Arabidopsis thaliana ENODL8 – Early nodulin-like protein 8

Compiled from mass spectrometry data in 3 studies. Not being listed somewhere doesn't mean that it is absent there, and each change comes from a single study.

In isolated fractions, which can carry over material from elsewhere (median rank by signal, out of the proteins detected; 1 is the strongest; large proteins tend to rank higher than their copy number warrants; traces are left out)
• hypocotyl, membranes  no. 210 of 910 (1 study)
• hypocotyl, cytosol  no. 820 of 2900 (1 study)

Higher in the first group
• nitrogen starvation vs control with nitrogen [Arabidopsis thaliana Col-0 plants]: 1.5× (n=4)

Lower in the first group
• pNHP2 line vs wild type [leaves of 28-day-old Arabidopsis thaliana plants]: 1.7× (n=3)
• carbon starvation vs control with carbon [Arabidopsis thaliana Col-0 plants]: 1.9× (n=4)
• carbon starvation vs control with carbon, in atg5 knockout [Arabidopsis thaliana plants]: 2× (n=4)
• carbon starvation vs control with carbon, in atg7 knockout [Arabidopsis thaliana plants]: 9.4× (n=4)